prlC – Oligopeptidase A, Escherichia coli [P27298]

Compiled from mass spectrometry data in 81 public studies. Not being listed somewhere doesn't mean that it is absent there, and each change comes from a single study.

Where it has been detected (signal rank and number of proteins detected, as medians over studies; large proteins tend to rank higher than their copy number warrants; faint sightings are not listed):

  cultured cells (Escherichia coli with Escherichia virus T7)  no. 240 of 2700 (1 study)
  cultured cells (Escherichia coli with Piromyces finnis)  no. 180 of 1600 (1 study)
  cultured cells  no. 290 of 1600 (70 studies, middle half 210 to 390)
  adhered cells  no. 240 of 1000 (1 study)
  biofilm  no. 360 of 2100 (2 studies, 320 to 390)
  cultured cells (Escherichia coli with Eggerthella lenta)  no. 360 of 1300 (1 study)
  cultured cells (Escherichia coli with Escherichia phage hildybeyeler)  no. 590 of 2400 (1 study)
  SNU-C5 cells (Homo sapiens with Escherichia coli)  no. 3800 of 9100 (1 study)

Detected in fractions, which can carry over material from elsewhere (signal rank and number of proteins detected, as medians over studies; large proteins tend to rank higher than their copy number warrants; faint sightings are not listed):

  culture medium (Escherichia phage lambda with Escherichia coli)  no. 110 of 1500 (1 study)
  cultured cells, Tris-soluble fraction  no. 170 of 830 (1 study)
  cultured cells, OOPS interphase  no. 230 of 1100 (1 study)
  cultured cells, inclusion bodies  no. 280 of 1100 (1 study)
  cultured cells, soluble fraction  no. 420 of 2100 (1 study)
  cultured cells, 20S particles  no. 330 of 1100 (1 study)

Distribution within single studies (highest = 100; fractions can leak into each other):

  fractions of cultured cells: Tris-soluble fraction 100

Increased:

  dnaKJ deletion vs wild type — Escherichia coli MG1655 cells grown in LB — 7.2x (n=2)
  dnaKJ and lon deletion vs wild type — Escherichia coli MG1655 cells grown in LB — 8.7x (n=2)
  editing-deficient IleRS vs wild-type IleRS, both with clpB deletion and valine added — Escherichia coli K-12 cells — 1.7x (n=4)
  editing-deficient IleRS vs wild-type IleRS, both with clpB deletion and norvaline added — Escherichia coli K-12 cells — 1.7x (n=4)
  valine added vs no addition, editing-deficient IleRS with clpB deletion — Escherichia coli K-12 cells — 1.8x (n=4)
  norvaline added vs no addition, editing-deficient IleRS with clpB deletion — Escherichia coli K-12 cells — 1.8x (n=4); this study has 2 more such comparisons
  early stationary phase vs exponential phase — Escherichia coli K-12 DH5α cells grown in M9LB medium — 1.3x (n=3)
  sdsR deletion vs wild type — Escherichia coli K-12 MG1655 cells grown in Gutnick minimal medium and nitrogen-starved for 24 h — 1.3x (n=3)
  EPEC-0 infection (2 h) vs uninfected — human SNU-C5 colorectal cancer cells — 8.2x (n=2)
  EPEC-1 infection (2 h) vs uninfected — human SNU-C5 colorectal cancer cells — 46x (n=2)
  EPEC-2 infection (2 h) vs uninfected — human SNU-C5 colorectal cancer cells — 38x (n=2)
  EPEC-1 TirAA infection (2 h) vs uninfected — human SNU-C5 colorectal cancer cells — 54x (n=2)

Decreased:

  90 min outgrowth vs stationary phase (0 min) — Escherichia coli K-12 cells growing in LB — 1.8x (n=2)
  hfq deletion vs wild type — Escherichia coli K-12 MG1655 cells grown in Gutnick minimal medium and nitrogen-starved for 24 h — 1.8x (n=3)
  nitroxoline-resistant mutant M10 vs wild type — Escherichia coli ATCC 25922 grown to early stationary phase in Mueller-Hinton broth — 1.8x (n=4)
  tusA deletion vs wild type — Escherichia coli BW25113 cells grown anaerobically in LB with nitrate — 1.9x (n=3)
  mnmA deletion vs wild type — Escherichia coli BW25113 cells grown anaerobically in LB with nitrate — 1.8x (n=3)
  K4M-derived strains (cnFDH) vs K4e parent (psFDH), during mevalonate production — formatotrophic engineered Escherichia coli strains carrying a mevalonate pathway plasmid, grown on formate and glucose — 2.1x (n=4)
  K4M* strain vs K4e parental strain, during mevalonate production — engineered formatotrophic Escherichia coli K4 strains carrying the mevalonate pathway plasmid — 2.2x (n=4)
  evolved K4Me1 vs K4e parental strain, during mevalonate production — engineered formatotrophic Escherichia coli K4 strains carrying the mevalonate pathway plasmid — 2.2x (n=4)
  evolved K4Me2 vs K4e parental strain, during mevalonate production — engineered formatotrophic Escherichia coli K4 strains carrying the mevalonate pathway plasmid — 2.1x (n=4)
  K4M* strain vs K4e parental strain — engineered formatotrophic Escherichia coli K4 strains — 2.5x (n=3); this study has 2 more such comparisons

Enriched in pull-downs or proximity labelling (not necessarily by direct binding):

  PL5 probe enrichment vs DMSO — probe-labelled proteins enriched from live Escherichia coli K12 ΔpdxJ cells — 12x (n=3)
  PL10 probe enrichment vs DMSO — probe-labelled proteins enriched from live Escherichia coli K12 ΔpdxJ cells — 4.6x (n=3)

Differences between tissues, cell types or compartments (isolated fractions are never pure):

  Tris/Triton X-100-soluble fraction vs Tris-soluble fraction — Escherichia coli K-12 MG1655 cells grown in LB to early stationary phase — quantified only in Tris-soluble (n=3)
  outer membrane vesicles vs parent whole bacteria — Escherichia coli cultured cells — 120x lower (n=3)